Title: Serum metabolites in mice given the PHD inhibitor IOX2 versus vehicle, measured by GC-MS

Mice received two oral doses of IOX2 (60 mg/kg), 48 and 6 hours before serum collection, and were compared with mice given vehicle. IOX2 inhibits the prolyl-hydroxylase (PHD) enzymes that normally mark hypoxia-inducible factors (HIFs) for degradation. Inhibiting them mimics low oxygen and switches on HIF-driven adaptive responses, the basis of hypoxic preconditioning.

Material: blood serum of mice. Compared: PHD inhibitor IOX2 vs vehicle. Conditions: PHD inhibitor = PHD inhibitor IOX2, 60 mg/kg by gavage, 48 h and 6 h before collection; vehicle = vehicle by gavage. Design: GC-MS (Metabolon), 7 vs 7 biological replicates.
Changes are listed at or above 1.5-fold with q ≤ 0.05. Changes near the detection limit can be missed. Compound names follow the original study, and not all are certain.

Of 117 compounds compared, 2 were higher and 2 lower in “PHD inhibitor” than in “vehicle”.

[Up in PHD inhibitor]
- Indolelactic acid [2.8-fold, 7/7 agree, q=4e-05]
- Orotic acid [1.8-fold, 7/7 agree, q=0.04]

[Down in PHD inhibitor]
- Sorbitol [2.5-fold, 7/7 agree, q=0.006]
- Ribulose [1.9-fold, 7/7 agree, q=0.005]

Indolelactic acid, a tryptophan derivative, and orotic acid, an intermediate of pyrimidine synthesis, are higher with the inhibitor. The polyol sorbitol and the pentose ribulose are lower.